# Equus caballus MT-ATP8 – ATP synthase F(0) complex subunit 8 [P48663]

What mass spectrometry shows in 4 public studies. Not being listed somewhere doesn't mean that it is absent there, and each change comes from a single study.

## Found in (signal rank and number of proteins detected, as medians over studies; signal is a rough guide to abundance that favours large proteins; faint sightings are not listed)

- right atrium	rank 400 of 3900 (2 studies, 200 to 590)
- left ventricle	rank 450 of 3600 (2 studies, 150 to 750)
- left atrium	rank 460 of 3100 (3 studies, 170 to 1700)
- right ventricle	rank 660 of 4600 (1 study)
- deep digital flexor tendon	rank 1900 of 3900 (1 study)
- superficial digital flexor tendon	rank 2900 of 4600 (1 study)

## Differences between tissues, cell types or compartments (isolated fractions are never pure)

- Equus caballus; deep digital flexor tendon vs common digital extensor tendon: 2-fold higher (n=19)